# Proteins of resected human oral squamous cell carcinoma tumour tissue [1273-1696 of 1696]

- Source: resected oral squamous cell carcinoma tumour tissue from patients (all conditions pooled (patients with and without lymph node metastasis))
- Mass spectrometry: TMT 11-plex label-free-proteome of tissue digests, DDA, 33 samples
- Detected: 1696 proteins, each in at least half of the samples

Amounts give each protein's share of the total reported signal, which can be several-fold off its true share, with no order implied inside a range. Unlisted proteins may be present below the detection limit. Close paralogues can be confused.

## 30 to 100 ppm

| gene name | protein |
| --- | --- |
| A2ML1 | Alpha-2-macroglobulin-like protein 1 |
| ABCE1 | ATP-binding cassette sub-family E member 1 |
| ABCF3 | ATP-binding cassette sub-family F member 3 |
| ACSL1 | Long-chain-fatty-acid--CoA ligase 1 |
| ACSL3 | Fatty acid CoA ligase Acsl3 |
| ACVR1C | Activin receptor type-1C |
| ADSS2 | Adenylosuccinate synthetase isozyme 2 |
| AFDN | Afadin |
| AIMP2 | Aminoacyl tRNA synthase complex-interacting multifunctional protein 2 |
| AKAP8 | A-kinase anchor protein 8 |
| ALDH6A1 | Methylmalonate-semialdehyde/malonate-semialdehyde dehydrogenase [acylating], mitochondrial |
| ANK3 | Ankyrin-3 |
| ANP32B | Acidic leucine-rich nuclear phosphoprotein 32 family member B |
| AP2B1 | AP-2 complex subunit beta |
| AP2M1 | AP-2 complex subunit mu |
| ARF1/ARF3 | ADP-ribosylation factor 1 |
| ARFGAP3 | ADP-ribosylation factor GTPase-activating protein 3 |
| ARFIP1 | Arfaptin-1 |
| ARPC5L | Actin-related protein 2/3 complex subunit 5-like protein |
| ATP2B3/ATP2B1/ATP2B4/… | Plasma membrane calcium-transporting ATPase 3 |
| AUP1 | Lipid droplet-regulating VLDL assembly factor AUP1 |
| BAIAP2 | BAR/IMD domain-containing adapter protein 2 |
| BANF1 | Barrier-to-autointegration factor |
| BCL2L13 | Bcl-2-like protein 13 |
| BIN2 | Bridging integrator 2 |
| BOLA2 | BolA-like protein 2 |
| BPI | Bactericidal permeability-increasing protein |
| BPIFB2 | BPI fold-containing family B member 2 |
| BPNT1 | 3'(2'),5'-bisphosphate nucleotidase 1 |
| BPTF | Nucleosome-remodeling factor subunit BPTF |
| C1QB | Complement C1q subcomponent subunit B |
| C7 | Complement component C7 |
| CARM1 | Histone-arginine methyltransferase CARM1 |
| CARS1 | Cysteine--tRNA ligase, cytoplasmic |
| CASP1/CARD16 | Caspase-1 |
| CASQ1 | Calsequestrin-1 |
| CBX5 | Chromobox protein homolog 5 |
| CCDC124 | Coiled-coil domain-containing protein 124 |
| CDC5L | Cell division cycle 5-like protein |
| CDC73 | Parafibromin |
| CDKN2AIP | CDKN2A-interacting protein |
| CENPF | Centromere protein F |
| CHCHD3 | MICOS complex subunit MIC19 |
| CHMP1B | Charged multivesicular body protein 1b |
| CHMP2B | Charged multivesicular body protein 2b |
| CHTOP | Chromatin target of PRMT1 protein |
| CIAPIN1 | Anamorsin |
| CKB | Creatine kinase B-type |
| CKMT2 | Creatine kinase S-type, mitochondrial |
| CLUH | Clustered mitochondria protein homolog |
| CNP | 2',3'-cyclic-nucleotide 3'-phosphodiesterase |
| COL4A1/COL4A5 | Collagen alpha-1(IV) chain |
| COPS2 | COP9 signalosome complex subunit 2 |
| COPS5 | COP9 signalosome complex subunit 5 |
| COPZ1 | Coatomer subunit zeta-1 |
| COX6B1 | Cytochrome c oxidase subunit 6B1 |
| CPNE3 | Copine-3 |
| CRK | Adapter molecule crk |
| CSNK1A1 | Casein kinase I isoform alpha |
| CSRP1 | Cysteine and glycine-rich protein 1 |
| CSTF2 | Cleavage stimulation factor subunit 2 |
| CTBP1/CTBP2 | C-terminal-binding protein 1 |
| CTNNB1 | Catenin beta-1 |
| CTPS1 | CTP synthase 1 |
| CTSC | Dipeptidyl peptidase 1 |
| CTSH | Pro-cathepsin H |
| DBI | Acyl-CoA-binding protein |
| DCAF1 | DDB1- and CUL4-associated factor 1 |
| DCTPP1 | dCTP pyrophosphatase 1 |
| DDI2 | Protein DDI1 homolog 2 |
| DEK | Protein DEK |
| DNAJC8 | DnaJ homolog subfamily C member 8 |
| DSG2 | Desmoglein-2 |
| DSTN | Destrin |
| DTYMK | Thymidylate kinase |
| DYSF | Dysferlin |
| EBNA1BP2 | Probable rRNA-processing protein EBP2 |
| EDF1 | Endothelial differentiation-related factor 1 |
| EEA1 | Early endosome antigen 1 |
| EHD1 | EH domain-containing protein 1 |
| EIF3E | Eukaryotic translation initiation factor 3 subunit E |
| EIF3I | Eukaryotic translation initiation factor 3 subunit I |
| EIF3M | Eukaryotic translation initiation factor 3 subunit M |
| EIF4E | Eukaryotic translation initiation factor 4E |
| EIF4EBP1 | Eukaryotic translation initiation factor 4E-binding protein 1 |
| ELOC | Elongin-C |
| EMILIN1 | EMILIN-1 |
| ENO2 | Gamma-enolase |
| EPHX1 | Epoxide hydrolase 1 |
| EXOC4 | Exocyst complex component 4 |
| FAM120A | Constitutive coactivator of PPAR-gamma-like protein 1 |
| FAM83B | Protein FAM83B |
| FERMT3 | Fermitin family homolog 3 |
| FKBP10 | Peptidyl-prolyl cis-trans isomerase FKBP10 |
| FLG | Filaggrin |
| FMR1 | Fragile X messenger ribonucleoprotein 1 |
| G3BP2 | Ras GTPase-activating protein-binding protein 2 |
| GALK1 | Galactokinase |
| GALNS | N-acetylgalactosamine-6-sulfatase |
| GBP2 | Guanylate-binding protein 2 |
| GCN1 | Stalled ribosome sensor GCN1 |
| GFPT1 | Glutamine--fructose-6-phosphate aminotransferase [isomerizing] 1 |
| GGCT | Gamma-glutamylcyclotransferase |
| GIMAP4 | GTPase IMAP family member 4 |
| GLO1 | Lactoylglutathione lyase |
| GLS | Glutaminase kidney isoform, mitochondrial |
| GMFG | Glia maturation factor gamma |
| GOLPH3 | Golgi phosphoprotein 3 |
| GPX3 | Glutathione peroxidase 3 |
| GSPT1 | Eukaryotic peptide chain release factor GTP-binding subunit ERF3A |
| GYS1 | Glycogen [starch] synthase, muscle |
| H2BC13/H2BC1 | Histone H2B type 1-L |
| HAT1 | Histone acetyltransferase type B catalytic subunit |
| HBS1L | HBS1-like protein |
| HEBP2 | Heme-binding protein 2 |
| HEXB | Beta-hexosaminidase subunit beta |
| HINT1 | Adenosine 5'-monophosphoramidase HINT1 |
| HMGCL/HMGCLL1 | Hydroxymethylglutaryl-CoA lyase, mitochondrial |
| HNMT | Histamine N-methyltransferase |
| HNRNPUL1 | Heterogeneous nuclear ribonucleoprotein U-like protein 1 |
| HSPB6 | Heat shock protein beta-6 |
| HUWE1 | E3 ubiquitin-protein ligase HUWE1 |
| IDE | Insulin-degrading enzyme |
| IGF2R | Cation-independent mannose-6-phosphate receptor |
| IGFBP2 | Insulin-like growth factor-binding protein 2 |
| IGKV3-15/IGKV3D-15/IGKV3D-7 | Immunoglobulin kappa variable 3-15 |
| IL1RN | Interleukin-1 receptor antagonist protein |
| IPO4 | Importin-4 |
| IPO7 | Importin-7 |
| ITGA2 | Integrin alpha-2 |
| ITGB2 | Integrin beta-2 |
| ITPA | Inosine triphosphate pyrophosphatase |
| KGD4 | Alpha-ketoglutarate dehydrogenase component 4 |
| KPNA2 | Importin subunit alpha-1 |
| L3HYPDH | Trans-3-hydroxy-L-proline dehydratase |
| LAMP1 | Lysosome-associated membrane glycoprotein 1 |
| LCMT1 | Leucine carboxyl methyltransferase 1 |
| LDB3 | LIM domain-binding protein 3 |
| LEMD2 | LEM domain-containing protein 2 |
| LETM1 | Mitochondrial proton/calcium exchanger protein |
| LIMS1 | LIM and senescent cell antigen-like-containing domain protein 1 |
| LMAN2 | Vesicular integral-membrane protein VIP36 |
| LNPK | Endoplasmic reticulum junction formation protein lunapark |
| LPA | Apolipoprotein(a) |
| LPCAT1 | Lysophosphatidylcholine acyltransferase 1 |
| LUC7L2/LUC7L | Putative RNA-binding protein Luc7-like 2 |
| LUC7L3 | Luc7-like protein 3 |
| MACROH2A2 | Core histone macro-H2A.2 |
| MAPK1 | Mitogen-activated protein kinase 1 |
| MAPK3 | Mitogen-activated protein kinase 3 |
| MCM4 | DNA replication licensing factor MCM4 |
| MCM5 | DNA replication licensing factor MCM5 |
| MMP14 | Matrix metalloproteinase-14 |
| MOB1A/MOB1B | MOB kinase activator 1A |
| MRC1 | Macrophage mannose receptor 1 |
| MYBPC1 | Myosin-binding protein C, slow-type |
| MYL6B | Myosin light chain 6B |
| NAA15 | N-alpha-acetyltransferase 15, NatA auxiliary subunit |
| NAXE | NAD(P)H-hydrate epimerase |
| NCSTN | Nicastrin |
| NDUFA12 | NADH dehydrogenase [ubiquinone] 1 alpha subcomplex subunit 12 |
| NDUFA7 | NADH dehydrogenase [ubiquinone] 1 alpha subcomplex subunit 7 |
| NDUFS3 | NADH dehydrogenase [ubiquinone] iron-sulfur protein 3, mitochondrial |
| NECAP2 | Adaptin ear-binding coat-associated protein 2 |
| NID2 | Nidogen-2 |
| NNMT | Nicotinamide N-methyltransferase |
| NOP58 | Nucleolar protein 58 |
| NPLOC4 | Nuclear protein localization protein 4 homolog |
| OCIAD2 | OCIA domain-containing protein 2 |
| OLFML3 | Olfactomedin-like protein 3 |
| OSBP | Oxysterol-binding protein 1 |
| OSGEP | tRNA N6-adenosine threonylcarbamoyltransferase |
| PABPN1 | Polyadenylate-binding protein 2 |
| PDCD11 | Protein RRP5 homolog |
| PDS5B | Sister chromatid cohesion protein PDS5 homolog B |
| PFKM | ATP-dependent 6-phosphofructokinase, muscle type |
| PICALM | Phosphatidylinositol-binding clathrin assembly protein |
| PLEKHO2 | Pleckstrin homology domain-containing family O member 2 |
| PMP2 | Myelin P2 protein |
| PMPCB | Mitochondrial-processing peptidase subunit beta |
| PPIF | Peptidyl-prolyl cis-trans isomerase F, mitochondrial |
| PPP1CC | Serine/threonine-protein phosphatase PP1-gamma catalytic subunit |
| PPP1R18 | Phostensin |
| PPP2CA/PPP2CB | Serine/threonine-protein phosphatase 2A catalytic subunit alpha isoform |
| PPP2R5D | Serine/threonine-protein phosphatase 2A 56 kDa regulatory subunit delta isoform |
| PPP3CA | Protein phosphatase 3 catalytic subunit alpha |
| PPP4R2 | Serine/threonine-protein phosphatase 4 regulatory subunit 2 |
| PPP6R1 | Serine/threonine-protein phosphatase 6 regulatory subunit 1 |
| PRKAR1A | cAMP-dependent protein kinase type I-alpha regulatory subunit |
| PRPF3 | U4/U6 small nuclear ribonucleoprotein Prp3 |
| PRPS2 | Ribose-phosphate pyrophosphokinase 2 |
| PRRC2A | Protein PRRC2A |
| PSAT1 | Phosphoserine aminotransferase |
| PSMB10 | Proteasome subunit beta type-10 |
| PSMB3 | Proteasome subunit beta type-3 |
| PSMB5 | Proteasome subunit beta type-5 |
| PSMC3 | 26S proteasome regulatory subunit 6A |
| PSMD7 | 26S proteasome non-ATPase regulatory subunit 7 |
| PSMG1 | Proteasome assembly chaperone 1 |
| PTGES2 | Prostaglandin E synthase 2 |
| PTGES3 | Prostaglandin E synthase 3 |
| PTGR1 | Prostaglandin reductase 1 |
| PTGS1 | Prostaglandin G/H synthase 1 |
| PTPRF | Receptor-type tyrosine-protein phosphatase F |
| QDPR | Dihydropteridine reductase |
| QKI | KH domain-containing RNA-binding protein QKI |
| RAB1B | Ras-related protein Rab-1B |
| RAB27A | Ras-related protein Rab-27A |
| RAB5A | Ras-related protein Rab-5A |
| RAC2 | Ras-related C3 botulinum toxin substrate 2 |
| RAD23A | UV excision repair protein RAD23 homolog A |
| RANGAP1 | Ran GTPase-activating protein 1 |
| RBM12 | RNA-binding protein 12 |
| RBM4B/RBM4 | RNA-binding protein 4B |
| RBM8A | RNA-binding protein 8A |
| RECQL | ATP-dependent DNA helicase Q1 |
| RELA | Transcription factor p65 |
| REPS1 | RalBP1-associated Eps domain-containing protein 1 |
| RPRD1B | Regulation of nuclear pre-mRNA domain-containing protein 1B |
| RRP1 | Ribosomal RNA processing protein 1 homolog A |
| RRS1 | Ribosome biogenesis regulatory protein homolog |
| RTRAF | RNA transcription, translation and transport factor protein |
| SAP18 | Histone deacetylase complex subunit SAP18 |
| SEC24C | Protein transport protein Sec24C |
| SEC24D | Protein transport protein Sec24D |
| SEL1L | Protein sel-1 homolog 1 |
| SEPHS1 | Selenide, water dikinase 1 |
| SF3A1 | Splicing factor 3A subunit 1 |
| SF3A3 | Splicing factor 3A subunit 3 |
| SFRP4 | Secreted frizzled-related protein 4 |
| SFXN1 | Sideroflexin-1 |
| SFXN3 | Sideroflexin-3 |
| SH3PXD2B | SH3 and PX domain-containing protein 2B |
| SLTM | SAFB-like transcription modulator |
| SMAP | Small acidic protein |
| SMARCC2 | SWI/SNF complex subunit SMARCC2 |
| SMC4 | Structural maintenance of chromosomes protein 4 |
| SNRPA1 | U2 small nuclear ribonucleoprotein A' |
| SNW1 | SNW domain-containing protein 1 |
| SNX5 | Sorting nexin-5 |
| SNX9 | Sorting nexin-9 |
| SON | Protein SON |
| SORD | Sorbitol dehydrogenase |
| SPATS2L | SPATS2-like protein |
| SRP54 | Signal recognition particle subunit SRP54 |
| SRP72 | Signal recognition particle subunit SRP72 |
| SRSF6 | Serine/arginine-rich splicing factor 6 |
| SRSF9 | Serine/arginine-rich splicing factor 9 |
| STT3A | Dolichyl-diphosphooligosaccharide--protein glycosyltransferase subunit STT3A |
| SYNE1 | Nesprin-1 |
| TAF15 | TATA-binding protein-associated factor 2N |
| THBS2 | Thrombospondin-2 |
| TMED10 | Transmembrane emp24 domain-containing protein 10 |
| TMEM245 | Transmembrane protein 245 |
| TMOD3 | Tropomodulin-3 |
| TNNI1 | Troponin I, slow skeletal muscle |
| TOLLIP | Toll-interacting protein |
| TOMM6 | Mitochondrial import receptor subunit TOM6 homolog |
| TOMM70 | Mitochondrial import receptor subunit TOM70 |
| TPD52 | Tumor protein D52 |
| TPP1 | Tripeptidyl-peptidase 1 |
| TPPP3 | Tubulin polymerization-promoting protein family member 3 |
| TRIM25 | E3 ubiquitin/ISG15 ligase TRIM25 |
| TRIR | Telomerase RNA component interacting RNase |
| TRMT61A | tRNA (adenine(58)-N(1))-methyltransferase catalytic subunit TRMT61A |
| TSC22D4 | TSC22 domain family protein 4 |
| TSTD1 | Thiosulfate:glutathione sulfurtransferase |
| TXNL1 | Thioredoxin-like protein 1 |
| U2AF1/U2AF1L4 | Splicing factor U2AF 35 kDa subunit |
| UBA2 | SUMO-activating enzyme subunit 2 |
| UBE2D3/UBE2D2 | Ubiquitin-conjugating enzyme E2 D3 |
| UBR4 | E3 ubiquitin-protein ligase UBR4 |
| UBR5 | E3 ubiquitin-protein ligase UBR5 |
| UBXN4 | UBX domain-containing protein 4 |
| UCHL3 | Ubiquitin carboxyl-terminal hydrolase isozyme L3 |
| UNC45A | Protein unc-45 homolog A |
| USP14 | Ubiquitin carboxyl-terminal hydrolase 14 |
| VDAC3 | Non-selective voltage-gated ion channel VDAC3 |
| WAS | Actin nucleation-promoting factor WAS |
| WASHC5 | WASH complex subunit 5 |
| WDR11 | WD repeat-containing protein 11 |
| XIRP1 | Xin actin-binding repeat-containing protein 1 |
| XRN2 | 5'-3' exoribonuclease 2 |

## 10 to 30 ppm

| symbol | description |
| --- | --- |
| ABHD14B | Putative protein-lysine deacylase ABHD14B |
| ACAA1 | 3-ketoacyl-CoA thiolase, peroxisomal |
| ACBD3 | Golgi resident protein GCP60 |
| AFG3L2 | Mitochondrial inner membrane m-AAA protease component AFG3L2 |
| AGL | Glycogen debranching enzyme |
| AKR1C3/AKR1C4 | Aldo-keto reductase family 1 member C3 |
| ALDH5A1 | Succinate-semialdehyde dehydrogenase, mitochondrial |
| ARF6 | ADP-ribosylation factor 6 |
| ARL3 | ADP-ribosylation factor-like protein 3 |
| ARPC3 | Actin-related protein 2/3 complex subunit 3 |
| ASPSCR1 | Tether containing UBX domain for GLUT4 |
| ATP1B1 | Sodium/potassium-transporting ATPase subunit beta-1 |
| BAG6 | Large proline-rich protein BAG6 |
| BOP1 | Ribosome biogenesis protein BOP1 |
| BROX | BRO1 domain-containing protein BROX |
| C11orf54 | Ester hydrolase C11orf54 |
| CAVIN3 | Caveolae-associated protein 3 |
| CD14 | Monocyte differentiation antigen CD14 |
| CDH13 | Cadherin-13 |
| CHID1 | Chitinase domain-containing protein 1 |
| CLIC4 | Chloride intracellular channel protein 4 |
| CLIP1 | CAP-Gly domain-containing linker protein 1 |
| CLTA | Clathrin light chain A |
| COPS3 | COP9 signalosome complex subunit 3 |
| CRYBG1 | Beta/gamma crystallin domain-containing protein 1 |
| CTHRC1 | Collagen triple helix repeat-containing protein 1 |
| DAP | Death-associated protein 1 |
| DDRGK1 | DDRGK domain-containing protein 1 |
| DDT/DDTL | D-dopachrome decarboxylase |
| DDX6 | Probable ATP-dependent RNA helicase DDX6 |
| DERA | Deoxyribose-phosphate aldolase |
| DGKA | Diacylglycerol kinase alpha |
| DHRS7 | Dehydrogenase/reductase SDR family member 7 |
| EIF3D | Eukaryotic translation initiation factor 3 subunit D |
| ESD | S-formylglutathione hydrolase |
| ESYT2 | Extended synaptotagmin-2 |
| FKBP8 | Peptidyl-prolyl cis-trans isomerase FKBP8 |
| FN3KRP | Ketosamine-3-kinase |
| GATD3 | Glutamine amidotransferase-like class 1 domain-containing protein 3, mitochondrial |
| GPD2 | Glycerol-3-phosphate dehydrogenase, mitochondrial |
| GRPEL1 | GrpE protein homolog 1, mitochondrial |
| HSPB2 | Heat shock protein beta-2 |
| IGFBP7 | Insulin-like growth factor-binding protein 7 |
| ILVBL | 2-hydroxyacyl-CoA lyase 2 |
| IRGQ | Immunity-related GTPase family Q protein |
| IVD | Isovaleryl-CoA dehydrogenase, mitochondrial |
| KRT75 | Keratin, type II cytoskeletal 75 |
| LBR | Delta(14)-sterol reductase LBR |
| LGALSL | Galectin-related protein |
| LRBA | Lipopolysaccharide-responsive and beige-like anchor protein |
| LSM3 | U6 snRNA-associated Sm-like protein LSm3 |
| MAP2K2/MAP2K1 | Dual specificity mitogen-activated protein kinase kinase 2 |
| MCAM | Cell surface glycoprotein MUC18 |
| MCM7 | DNA replication licensing factor MCM7 |
| MECP2 | Methyl-CpG-binding protein 2 |
| MFF | Mitochondrial fission factor |
| MGMT | Methylated-DNA--protein-cysteine methyltransferase |
| MTAP | S-methyl-5'-thioadenosine phosphorylase |
| MTHFS | 5-formyltetrahydrofolate cyclo-ligase |
| MYO6 | Unconventional myosin-VI |
| NARS1 | Asparagine--tRNA ligase, cytoplasmic |
| NCEH1 | Neutral cholesterol ester hydrolase 1 |
| NCF1B/NCF1/NCF1C | Putative neutrophil cytosol factor 1B |
| NDUFS8 | NADH dehydrogenase [ubiquinone] iron-sulfur protein 8, mitochondrial |
| NENF | Neudesin |
| OXSR1 | Serine/threonine-protein kinase OSR1 |
| P3H1 | Prolyl 3-hydroxylase 1 |
| PABPC4 | Polyadenylate-binding protein 4 |
| PDLIM4 | PDZ and LIM domain protein 4 |
| PFDN2 | Prefoldin subunit 2 |
| PFDN5 | Prefoldin subunit 5 |
| PLOD1 | Procollagen-lysine,2-oxoglutarate 5-dioxygenase 1 |
| PMM2 | Phosphomannomutase 2 |
| POLR2A | DNA-directed RNA polymerase II subunit RPB1 |
| PPCS | Phosphopantothenate--cysteine ligase |
| PRPF6 | Pre-mRNA-processing factor 6 |
| PSMC4 | 26S proteasome regulatory subunit 6B |
| PSMF1 | Proteasome inhibitor PI31 subunit |
| PTBP3 | Polypyrimidine tract-binding protein 3 |
| PTPA | Serine/threonine-protein phosphatase 2A activator |
| PURA | Transcriptional activator protein Pur-alpha |
| Q6ZSR9 | Uncharacterized protein FLJ45252 |
| RBM10 | RNA-binding protein 10 |
| RRM2 | Ribonucleoside-diphosphate reductase subunit M2 |
| SAE1 | SUMO-activating enzyme subunit 1 |
| SEC23A | Protein transport protein Sec23A |
| SEPTIN5 | Septin-5 |
| SERPINF2 | Alpha-2-antiplasmin |
| SH3KBP1 | SH3 domain-containing kinase-binding protein 1 |
| SLC25A13 | Electrogenic aspartate/glutamate antiporter SLC25A13, mitochondrial |
| SLC4A1 | Band 3 anion transport protein |
| SMAD3/SMAD9 | Mothers against decapentaplegic homolog 3 |
| SMTN | Smoothelin |
| SMU1 | WD40 repeat-containing protein SMU1 |
| SORBS2 | Sorbin and SH3 domain-containing protein 2 |
| SPAG9 | C-Jun-amino-terminal kinase-interacting protein 4 |
| SPCS2 | Signal peptidase complex subunit 2 |
| SRSF11 | Serine/arginine-rich splicing factor 11 |
| SRSF4 | Serine/arginine-rich splicing factor 4 |
| SSRP1 | FACT complex subunit SSRP1 |
| STAU1 | Double-stranded RNA-binding protein Staufen homolog 1 |
| SYNPO | Synaptopodin |
| TBL2 | Transducin beta-like protein 2 |
| TCEA1 | Transcription elongation factor A protein 1 |
| THOC1 | THO complex subunit 1 |
| TJP1 | Tight junction protein 1 |
| TMEM43 | Transmembrane protein 43 |
| TOM1 | Target of Myb1 membrane trafficking protein |
| TPR | Nucleoprotein TPR |
| TRAF2 | TNF receptor-associated factor 2 |
| UBQLN2 | Ubiquilin-2 |
| UFL1 | E3 UFM1-protein ligase 1 |
| UMPS | Uridine 5'-monophosphate synthase |
| UQCRH/UQCRHL | Cytochrome b-c1 complex subunit 6, mitochondrial |
| USO1 | General vesicular transport factor p115 |
| WDR43 | WD repeat-containing protein 43 |
| WNK1 | Serine/threonine-protein kinase WNK1 |
| XPNPEP1 | Xaa-Pro aminopeptidase 1 |
| XPO1 | Exportin-1 |
| ZC3H4 | Zinc finger CCCH domain-containing protein 4 |
| ZNF638 | Zinc finger protein 638 |

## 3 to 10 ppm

| gene name | description |
| --- | --- |
| AMPD2 | AMP deaminase 2 |
| CAP2 | Adenylyl cyclase-associated protein 2 |
| COMMD1 | COMM domain-containing protein 1 |
| DNAJC7 | DnaJ homolog subfamily C member 7 |
| EIF1AX/EIF1AY | Eukaryotic translation initiation factor 1A, X-chromosomal |
| HTATSF1 | 17S U2 SnRNP complex component HTATSF1 |
| ILKAP | Integrin-linked kinase-associated serine/threonine phosphatase 2C |
| LSM4 | U6 snRNA-associated Sm-like protein LSm4 |
| MTREX | Exosome RNA helicase MTR4 |
| NDUFS2 | NADH dehydrogenase [ubiquinone] iron-sulfur protein 2, mitochondrial |
| NEB | Nebulin |
| NUBP1 | Cytosolic Fe-S cluster assembly factor NUBP1 |
| PACS1 | Phosphofurin acidic cluster sorting protein 1 |
| PCCB | Propionyl-CoA carboxylase beta chain, mitochondrial |
| RBM42 | RNA-binding protein 42 |
| UBE2F | NEDD8-conjugating enzyme UBE2F |
| UBLCP1 | Ubiquitin-like domain-containing CTD phosphatase 1 |
| UQCRFS1/UQCRFS1P1 | Cytochrome b-c1 complex subunit Rieske, mitochondrial |
| VSNL1 | Visinin-like protein 1 |

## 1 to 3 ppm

| gene | protein name |
| --- | --- |
| F12 | Coagulation factor XII |